# dnj-29 (J domain-containing protein), Caenorhabditis elegans [Q9U1V9]

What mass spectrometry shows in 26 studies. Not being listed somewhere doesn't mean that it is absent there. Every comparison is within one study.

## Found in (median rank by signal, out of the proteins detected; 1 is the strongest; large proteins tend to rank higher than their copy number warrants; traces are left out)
- young adult | #510 of 3000 (4 studies, 350 to 1200)
- larva | #700 of 3300 (1 study)
- intestine | #630 of 2100 (1 study)
- whole animal | #1200 of 5000 (3 studies, 900 to 2800)
- dauer larva | #1100 of 3100 (1 study)
- whole body | #1600 of 5100 (4 studies, 1400 to 2100)
- adult worm | #1000 of 2100 (1 study)
- whole organism | #1400 of 4100 (6 studies, 890 to 1900)
- L4 larva | #920 of 1700 (1 study)
- gonad | #1200 of 2500 (1 study)
- embryo | #1300 of 1900 (1 study)

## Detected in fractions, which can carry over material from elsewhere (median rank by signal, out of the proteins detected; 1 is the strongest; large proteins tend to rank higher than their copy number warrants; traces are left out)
- whole animal, polysomes | #540 of 2900 (1 study)
- whole animal, insoluble fraction | #980 of 3900 (1 study)

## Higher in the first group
- L3 larvae (exiting dauer) vs dauer larvae — whole daf-2(e1370) mutant Caenorhabditis elegans larvae — 2.3× (n=3)

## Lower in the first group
- UV-B (60 mJ/cm2, 6 h) vs mock treatment — whole L1 larvae of Caenorhabditis elegans (wild type N2) — 1.9× (n=5)
- UV-B (60 mJ/cm2, 6 h) vs mock treatment — whole L1 larvae of Caenorhabditis elegans lin-52(n771) mutants — 2× (n=5)

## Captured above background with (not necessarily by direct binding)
- SUTU-7::TurboID pull-down vs rab-3 promoter TurboID control pull-down — streptavidin pull-downs from whole-worm lysates of Caenorhabditis elegans — 14× (n=3)
- UV-crosslinked vs non-crosslinked oligo(dT) capture, wild type — oligo(dT) pull-downs from young adult wild-type Caenorhabditis elegans worms — 7.3× (n=2)
- UV-crosslinked vs non-crosslinked oligo(dT) capture, vhl-1(ok161) mutant — oligo(dT) pull-downs from young adult vhl-1(ok161) mutant Caenorhabditis elegans worms — 9.3× (n=2)
- ENDU-2::EGFP pull-down vs control pull-down — anti-GFP immunoprecipitates from Caenorhabditis elegans animals — quantified only in ENDU-2 IP (n=2)

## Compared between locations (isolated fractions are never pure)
- gonad vs intestine, single-worm tissue — Caenorhabditis elegans — 5.4× lower (n=6)
- gonad vs intestine, tissue pooled from five worms — Caenorhabditis elegans — 4.7× lower (n=4)
- gonad vs intestine — Caenorhabditis elegans — 3× lower (n=3)